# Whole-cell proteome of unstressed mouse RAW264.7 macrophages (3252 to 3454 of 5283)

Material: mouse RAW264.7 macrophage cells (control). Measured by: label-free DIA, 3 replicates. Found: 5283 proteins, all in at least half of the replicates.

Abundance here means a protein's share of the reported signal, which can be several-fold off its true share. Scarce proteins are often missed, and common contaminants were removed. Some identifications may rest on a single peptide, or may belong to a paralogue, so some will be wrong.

3252. Erlin1, Erlin-1 [Q91X78]	25 ppm
3253. Ppp1r9b, Neurabin-2 [Q6R891]	25 ppm
3254. Gopc, Golgi-associated PDZ and coiled-coil motif-containing protein [Q8BH60]	25 ppm
3255. Rab5if, GEL complex subunit OPTI [Q9CQT9]	25 ppm
3256. Saal1, Protein SAAL1 [Q9D2C2]	25 ppm
3257. Ubxn7, UBX domain-containing protein 7 [Q6P5G6]	25 ppm
3258. Cttnbp2nl, CTTNBP2 N-terminal-like protein [Q99LJ0]	25 ppm
3259. Eed, Polycomb protein EED [Q921E6]	25 ppm
3260. Trappc12, Trafficking protein particle complex subunit 12 [Q8K2L8]	25 ppm
3261. Stat3, Signal transducer and activator of transcription 3 [P42227]	25 ppm
3262. Pip4k2c, Phosphatidylinositol 5-phosphate 4-kinase type-2 gamma [Q91XU3]	25 ppm
3263. Cwf19l1, CWF19-like protein 1 [Q8CI33]	25 ppm
3264. Ercc2, General transcription and DNA repair factor IIH helicase subunit XPD [O08811]	25 ppm
3265. Ifrd2, Interferon-related developmental regulator 2 [Q9D8U0]	25 ppm
3266. Gpkow, G-patch domain and KOW motifs-containing protein [Q56A08]	25 ppm
3267. Cip2a, Protein CIP2A [Q8BWY9]	25 ppm
3268. Rbm4, RNA-binding protein 4 [Q8C7Q4]	25 ppm
3269. Rex1bd, Required for excision 1-B domain-containing protein [Q9CYZ6]	25 ppm
3270. Znf622, Cytoplasmic 60S subunit biogenesis factor ZNF622 [Q91VY9]	25 ppm
3271. Gsk3b, Glycogen synthase kinase-3 beta [Q9WV60]	25 ppm
3272. Pi4ka, Phosphatidylinositol 4-kinase alpha [E9Q3L2]	25 ppm
3273. Spart, Spartin [Q8R1X6]	25 ppm
3274. Dynlt1, Dynein light chain Tctex-type 1 [P51807]	25 ppm
3275. Abraxas1, BRCA1-A complex subunit Abraxas 1 [Q8BPZ8]	25 ppm
3276. Dbr1, Lariat debranching enzyme [Q923B1]	25 ppm
3277. Tssc4, U5 small nuclear ribonucleoprotein TSSC4 [Q9JHE7]	25 ppm
3278. G6pc3, Glucose-6-phosphatase 3 [Q6NSQ9]	25 ppm
3279. Clcn7, H(+)/Cl(-) exchange transporter 7 [O70496]	25 ppm
3280. Gfm2, Ribosome-releasing factor 2, mitochondrial [Q8R2Q4]	25 ppm
3281. Prkd3, Serine/threonine-protein kinase D3 [Q8K1Y2]	25 ppm
3282. Ivns1abp, Influenza virus NS1A-binding protein homolog [Q920Q8]	25 ppm
3283. Gmfg, Glia maturation factor gamma [Q9ERL7]	25 ppm
3284. Ndufb2, NADH dehydrogenase [ubiquinone] 1 beta subcomplex subunit 2, mitochondrial [Q9CPU2]	25 ppm
3285. Ly86, Lymphocyte antigen 86 [O88188]	25 ppm
3286. Scrib, Protein scribble homolog [Q80U72]	25 ppm
3287. Rbm47, RNA-binding protein 47 [Q91WT8]	25 ppm
3288. Tyw1, S-adenosyl-L-methionine-dependent tRNA 4-demethylwyosine synthase TYW1 [Q8BJM7]	25 ppm
3289. Daglb, Diacylglycerol lipase-beta [Q91WC9]	25 ppm
3290. Npepl1, Probable aminopeptidase NPEPL1 [Q6NSR8]	25 ppm
3291. Rtn4ip1, NAD(P)H oxidoreductase RTN4IP1, mitochondrial [Q924D0]	25 ppm
3292. Ctbs, Di-N-acetylchitobiase [Q8R242]	25 ppm
3293. Prim1, DNA primase small subunit [P20664]	25 ppm
3294. Crot, Peroxisomal carnitine O-octanoyltransferase [Q9DC50]	25 ppm
3295. Wdr55, WD repeat-containing protein 55 [Q9CX97]	24 ppm
3296. Dtd1, D-aminoacyl-tRNA deacylase 1 [Q9DD18]	24 ppm
3297. Edc3, Enhancer of mRNA-decapping protein 3 [Q8K2D3]	24 ppm
3298. Polrmt, DNA-directed RNA polymerase, mitochondrial [Q8BKF1]	24 ppm
3299. Washc3, WASH complex subunit 3 [Q9CR27]	24 ppm
3300. Tsen34, tRNA-splicing endonuclease subunit Sen34 [Q8BMZ5]	24 ppm
3301. Akt1, RAC-alpha serine/threonine-protein kinase [P31750]	24 ppm
3302. Ogfod3, 2-oxoglutarate and iron-dependent oxygenase domain-containing protein 3 [Q9D136]	24 ppm
3303. Lpl, Lipoprotein lipase [P11152]	24 ppm
3304. Pla2g15, Lysosomal phospholipase A and acyltransferase [Q8VEB4]	24 ppm
3305. Pik3c2a, Phosphatidylinositol 4-phosphate 3-kinase C2 domain-containing subunit alpha [Q61194]	24 ppm
3306. Irak4, Interleukin-1 receptor-associated kinase 4 [Q8R4K2]	24 ppm
3307. Tma16, Translation machinery-associated protein 16 [Q9CR02]	24 ppm
3308. Cyp51a1, Lanosterol 14-alpha demethylase [Q8K0C4]	24 ppm
3309. Cdk5rap3, CDK5 regulatory subunit-associated protein 3 [Q99LM2]	24 ppm
3310. Orc2, Origin recognition complex subunit 2 [Q60862]	24 ppm
3311. Polr1b, DNA-directed RNA polymerase I subunit RPA2 [P70700]	24 ppm
3312. Rmdn3, Regulator of microtubule dynamics protein 3 [Q3UJU9]	24 ppm
3313. Timeless, Protein timeless homolog [Q9R1X4]	24 ppm
3314. Ei24, Etoposide-induced protein 2.4 [Q61070]	24 ppm
3315. Stk3, Serine/threonine-protein kinase 3 [Q9JI10]	24 ppm
3316. Rpf1, Ribosome production factor 1 [Q7TND5]	24 ppm
3317. Selenoh, Selenoprotein H [Q3UQA7]	24 ppm
3318. Ndrg3, Protein NDRG3 [Q9QYF9]	24 ppm
3319. Znf22, Zinc finger protein 22 [Q9ERU3]	24 ppm
3320. Gabarapl2, Gamma-aminobutyric acid receptor-associated protein-like 2 [P60521]	24 ppm
3321. Tax1bp3, Tax1-binding protein 3 [Q9DBG9]	24 ppm
3322. Ifi44l, Interferon-induced protein 44-like [Q9BDB7]	24 ppm
3323. Endod1, Endonuclease domain-containing 1 protein [Q8C522]	24 ppm
3324. Q80WR5, UPF0688 protein C1orf174 homolog	24 ppm
3325. Mt2, Metallothionein-2 [P02798]	24 ppm
3326. Tmem230, Transmembrane protein 230 [Q8CIB6]	24 ppm
3327. Cdk5, Cyclin-dependent kinase 5 [P49615]	24 ppm
3328. Nt5c2, Cytosolic purine 5'-nucleotidase [Q3V1L4]	24 ppm
3329. Scaf8, SR-related and CTD-associated factor 8 [Q6DID3]	24 ppm
3330. Nelfb, Negative elongation factor B [Q8C4Y3]	24 ppm
3331. Pgm3, Phosphoacetylglucosamine mutase [Q9CYR6]	24 ppm
3332. Ppp4r1, Serine/threonine-protein phosphatase 4 regulatory subunit 1 [Q8K2V1]	24 ppm
3333. Chid1, Chitinase domain-containing protein 1 [Q922Q9]	24 ppm
3334. Slc44a2, Choline transporter-like protein 2 [Q8BY89]	24 ppm
3335. Riox2, Ribosomal oxygenase 2 [Q8CD15]	24 ppm
3336. Eif2b2, Translation initiation factor eIF2B subunit beta [Q99LD9]	24 ppm
3337. Ints2, Integrator complex subunit 2 [Q80UK8]	24 ppm
3338. Smap, Small acidic protein [Q9R0P4]	24 ppm
3339. Prrc1, Protein PRRC1 [Q3UPH1]	24 ppm
3340. Fmr1, Fragile X messenger ribonucleoprotein 1 [P35922]	24 ppm
3341. Mta1, Metastasis-associated protein MTA1 [Q8K4B0]	24 ppm
3342. Rnf40, E3 ubiquitin-protein ligase BRE1B [Q3U319]	24 ppm
3343. Cdc123, Translation initiation factor eIF2 assembly protein [Q8CII2]	24 ppm
3344. Ppp2r5e, Serine/threonine-protein phosphatase 2A 56 kDa regulatory subunit epsilon isoform [Q61151]	24 ppm
3345. Il1rn, Interleukin-1 receptor antagonist protein [P25085]	24 ppm
3346. Ptpn23, Tyrosine-protein phosphatase non-receptor type 23 [Q6PB44]	24 ppm
3347. Fgr, Tyrosine-protein kinase Fgr [P14234]	24 ppm
3348. Septin10, Septin-10 [Q8C650]	24 ppm
3349. Aatf, Protein AATF [Q9JKX4]	24 ppm
3350. Mtfr1l, Mitochondrial fission regulator 1-like [Q9CWE0]	24 ppm
3351. Dph6, Diphthine--ammonia ligase [Q9CQ28]	24 ppm
3352. Ap1g2, AP-1 complex subunit gamma-like 2 [O88512]	23 ppm
3353. Otud7b, OTU domain-containing protein 7B [B2RUR8]	23 ppm
3354. Tmem256, Transmembrane protein 256 [Q5F285]	23 ppm
3355. Ndufaf3, NADH dehydrogenase [ubiquinone] 1 alpha subcomplex assembly factor 3 [Q9JKL4]	23 ppm
3356. Setd1a, Histone-lysine N-methyltransferase SETD1A [E9PYH6]	23 ppm
3357. Nagpa, N-acetylglucosamine-1-phosphodiester alpha-N-acetylglucosaminidase [Q8BJ48]	23 ppm
3358. Baz2b, Bromodomain adjacent to zinc finger domain protein 2B [A2AUY4]	23 ppm
3359. Tab1, TGF-beta-activated kinase 1 and MAP3K7-binding protein 1 [Q8CF89]	23 ppm
3360. Kdm4b, Lysine-specific demethylase 4B [Q91VY5]	23 ppm
3361. Ndufaf5, Arginine-hydroxylase NDUFAF5, mitochondrial [A2APY7]	23 ppm
3362. Fam3c, Protein FAM3C [Q91VU0]	23 ppm
3363. Hexim1, Protein HEXIM1 [Q8R409]	23 ppm
3364. Szrd1, SUZ RNA-binding domain-containing [Q6NXN1]	23 ppm
3365. Syngr1, Synaptogyrin-1 [O55100]	23 ppm
3366. Golph3, Golgi phosphoprotein 3 [Q9CRA5]	23 ppm
3367. Vac14, Protein VAC14 homolog [Q80WQ2]	23 ppm
3368. Zbtb7a, Zinc finger and BTB domain-containing protein 7A [O88939]	23 ppm
3369. Wiz, Protein Wiz [O88286]	23 ppm
3370. Setd7, Histone-lysine N-methyltransferase SETD7 [Q8VHL1]	23 ppm
3371. Ints7, Integrator complex subunit 7 [Q7TQK1]	23 ppm
3372. Lin7b/Lin7a, Protein lin-7 homolog B [O88951]	23 ppm
3373. Sptlc1, Serine palmitoyltransferase 1 [O35704]	23 ppm
3374. Snrnp27, U4/U6.U5 small nuclear ribonucleoprotein 27 kDa protein [Q8K194]	23 ppm
3375. Atg2b, Autophagy-related protein 2 homolog B [Q80XK6]	23 ppm
3376. Rassf4, Ras association domain-containing protein 4 [Q8CB96]	23 ppm
3377. Zmiz1, Zinc finger MIZ domain-containing protein 1 [Q6P1E1]	23 ppm
3378. Ints5, Integrator complex subunit 5 [Q8CHT3]	23 ppm
3379. Sdhc, Succinate dehydrogenase cytochrome b560 subunit, mitochondrial [Q9CZB0]	23 ppm
3380. Mphosph8, M-phase phosphoprotein 8 [Q3TYA6]	23 ppm
3381. Ep300, Histone acetyltransferase p300 [B2RWS6]	23 ppm
3382. Pts, 6-pyruvoyl tetrahydrobiopterin synthase [Q9R1Z7]	23 ppm
3383. Ptpn18, Tyrosine-protein phosphatase non-receptor type 18 [Q61152]	23 ppm
3384. Chmp2b, Charged multivesicular body protein 2b [Q8BJF9]	23 ppm
3385. Meaf6, Chromatin modification-related protein MEAF6 [Q2VPQ9]	23 ppm
3386. Rabep1, Rab GTPase-binding effector protein 1 [O35551]	23 ppm
3387. Eif2b1, Translation initiation factor eIF2B subunit alpha [Q99LC8]	23 ppm
3388. Naa35, N-alpha-acetyltransferase 35, NatC auxiliary subunit [Q6PHQ8]	23 ppm
3389. Runx1, Runt-related transcription factor 1 [Q03347]	23 ppm
3390. Bud23, 18S rRNA (guanine-N(7))-methyltransferase [Q9CY21]	23 ppm
3391. Ppp1r8, Nuclear inhibitor of protein phosphatase 1 [Q8R3G1]	23 ppm
3392. Recql, ATP-dependent DNA helicase Q1 [Q9Z129]	23 ppm
3393. Ubfd1, Ubiquitin domain-containing protein UBFD1 [Q78JW9]	23 ppm
3394. Fundc2, FUN14 domain-containing protein 2 [Q9D6K8]	23 ppm
3395. Snf8, Vacuolar-sorting protein SNF8 [Q9CZ28]	23 ppm
3396. Btk, Tyrosine-protein kinase BTK [P35991]	23 ppm
3397. Ube3c, Ubiquitin-protein ligase E3C [Q80U95]	23 ppm
3398. Irgq, Immunity-related GTPase family Q protein [Q8VIM9]	23 ppm
3399. Gsk3a, Glycogen synthase kinase-3 alpha [Q2NL51]	23 ppm
3400. Mon2, Protein MON2 homolog [Q80TL7]	23 ppm
3401. Ptprj, Receptor-type tyrosine-protein phosphatase eta [Q64455]	23 ppm
3402. Rsrc2, Arginine/serine-rich coiled-coil protein 2 [A2RTL5]	23 ppm
3403. Fhod1, FH1/FH2 domain-containing protein 1 [Q6P9Q4]	23 ppm
3404. Vps53, Vacuolar protein sorting-associated protein 53 homolog [Q8CCB4]	23 ppm
3405. Emc3, ER membrane protein complex subunit 3 [Q99KI3]	23 ppm
3406. Znf512, Zinc finger protein 512 [Q69Z99]	23 ppm
3407. Cdca8, Borealin [Q8BHX3]	23 ppm
3408. Commd5, COMM domain-containing protein 5 [Q8R395]	23 ppm
3409. Dtnbp1, Dysbindin [Q91WZ8]	23 ppm
3410. Nsun4, 5-cytosine rRNA methyltransferase NSUN4 [Q9CZ57]	23 ppm
3411. Usp25, Ubiquitin carboxyl-terminal hydrolase 25 [P57080]	22 ppm
3412. Tmx4, Thioredoxin-related transmembrane protein 4 [Q8C0L0]	22 ppm
3413. Slc37a2, Glucose-6-phosphate exchanger SLC37A2 [Q9WU81]	22 ppm
3414. Slc23a2, Solute carrier family 23 member 2 [Q9EPR4]	22 ppm
3415. Ano10, Anoctamin-10 [Q8BH79]	22 ppm
3416. Sh3kbp1, SH3 domain-containing kinase-binding protein 1 [Q8R550]	22 ppm
3417. Abhd6, Monoacylglycerol lipase ABHD6 [Q8R2Y0]	22 ppm
3418. Vps45, Vacuolar protein sorting-associated protein 45 [P97390]	22 ppm
3419. Rab11fip5, Rab11 family-interacting protein 5 [Q8R361]	22 ppm
3420. Adnp, Activity-dependent neuroprotector homeobox protein [Q9Z103]	22 ppm
3421. Cog5, Conserved oligomeric Golgi complex subunit 5 [Q8C0L8]	22 ppm
3422. Lztfl1, Leucine zipper transcription factor-like protein 1 [Q9JHQ5]	22 ppm
3423. Bag5, BAG family molecular chaperone regulator 5 [Q8CI32]	22 ppm
3424. Ythdf1, YTH domain-containing family protein 1 [P59326]	22 ppm
3425. Mrps18a, Large ribosomal subunit protein mL66 [Q99N85]	22 ppm
3426. Golt1b, Vesicle transport protein GOT1B [Q9CR60]	22 ppm
3427. Psmg4, Proteasome assembly chaperone 4 [P0C7N9]	22 ppm
3428. Gga2, ADP-ribosylation factor-binding protein GGA2 [Q6P5E6]	22 ppm
3429. Trappc5, Trafficking protein particle complex subunit 5 [Q9CQA1]	22 ppm
3430. Zc3h14, Zinc finger CCCH domain-containing protein 14 [Q8BJ05]	22 ppm
3431. Dmxl1, DmX-like protein 1 [Q6PNC0]	22 ppm
3432. Rheb, GTP-binding protein Rheb [Q921J2]	22 ppm
3433. Nup85, Nuclear pore complex protein Nup85 [Q8R480]	22 ppm
3434. Serhl, Serine hydrolase-like protein [Q9EPB5]	22 ppm
3435. Kifc1, Kinesin-like protein KIFC1 [Q9QWT9]	22 ppm
3436. Cnot2, CCR4-NOT transcription complex subunit 2 [Q8C5L3]	22 ppm
3437. Chchd1, Small ribosomal subunit protein mS37 [Q9CQA6]	22 ppm
3438. Trappc6a, Trafficking protein particle complex subunit 6A [Q78XR0]	22 ppm
3439. Ampd3, AMP deaminase 3 [O08739]	22 ppm
3440. Pfkm, ATP-dependent 6-phosphofructokinase, muscle type [P47857]	22 ppm
3441. Eral1, GTPase Era, mitochondrial [Q9CZU4]	22 ppm
3442. Oxnad1, Oxidoreductase NAD-binding domain-containing protein 1 [Q8VE38]	22 ppm
3443. Gatb, Glutamyl-tRNA(Gln) amidotransferase subunit B, mitochondrial [Q99JT1]	22 ppm
3444. Cox6a1, Cytochrome c oxidase subunit 6A1, mitochondrial [P43024]	22 ppm
3445. Sash1, SAM and SH3 domain-containing protein 1 [P59808]	22 ppm
3446. Tbl1x, F-box-like/WD repeat-containing protein TBL1X [Q9QXE7]	22 ppm
3447. Mtif2, Translation initiation factor IF-2, mitochondrial [Q91YJ5]	22 ppm
3448. Thoc5, THO complex subunit 5 homolog [Q8BKT7]	22 ppm
3449. Commd9, COMM domain-containing protein 9 [Q8K2Q0]	22 ppm
3450. Myd88, Myeloid differentiation primary response protein MyD88 [P22366]	22 ppm
3451. Wipi2, WD repeat domain phosphoinositide-interacting protein 2 [Q80W47]	22 ppm
3452. Commd7, COMM domain-containing protein 7 [Q8BG94]	22 ppm
3453. Sec16a, Protein transport protein Sec16A [E9QAT4]	22 ppm
3454. Ndufb1, NADH dehydrogenase [ubiquinone] 1 beta subcomplex subunit 1 [P0DN34]	22 ppm